# Tb927.7.7430 – ATP synthase F1, alpha subunit, Trypanosoma brucei [Tb927.7.7430:mRNA-p1]

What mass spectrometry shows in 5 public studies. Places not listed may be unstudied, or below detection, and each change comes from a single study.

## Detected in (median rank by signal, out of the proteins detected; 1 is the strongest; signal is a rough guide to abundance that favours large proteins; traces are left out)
• cultured cells | no. 150 of 3600 (3 studies, 52 to 380)
• bloodstream form | no. 250 of 3900 (1 study)

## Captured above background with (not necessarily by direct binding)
• TbVPS23 pull-down vs untagged control pull-down, in anti-GFP pull-downs from cryomilled Trypanosoma brucei cells: 3.1× (n=2)